Title: Drosophila melanogaster Gpo-1 (Glycerol-3-phosphate dehydrogenase)

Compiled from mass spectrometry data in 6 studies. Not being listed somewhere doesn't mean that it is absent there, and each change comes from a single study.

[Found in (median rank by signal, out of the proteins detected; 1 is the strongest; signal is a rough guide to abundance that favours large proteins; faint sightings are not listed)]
- female reproductive tract  rank 94 of 1700 (1 study)
- midgut  rank 580 of 1900 (2 studies, 500 to 660)
- S2R+ cells  rank 870 of 4200 (1 study)
- testis  rank 2000 of 5700 (1 study)

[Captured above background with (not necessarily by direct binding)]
- Golgi Mgat2-TurboID vs cytosolic V5-TurboID labeling [NeutrAvidin pull-downs of biotinylated proteins from fat body of Drosophila melanogaster larvae 0 h after wing imaginal disc ablation]: 2.5-fold (n=3)